## Chlorocebus sabaeus LSM8 U6 snRNA-associated Sm-like protein LSm8

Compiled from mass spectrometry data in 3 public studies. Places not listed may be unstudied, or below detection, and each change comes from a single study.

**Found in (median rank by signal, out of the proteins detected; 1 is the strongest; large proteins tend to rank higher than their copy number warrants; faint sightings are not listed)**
• COS-7 cells; no. 1700 of 7900 (1 study)
• Vero E6 cells (Chlorocebus sabaeus with Severe acute respiratory syndrome coronavirus 2); no. 3200 of 5300 (2 studies, 3000 to 3300)
• Vero E6 cells; no. 3500 of 6100 (1 study)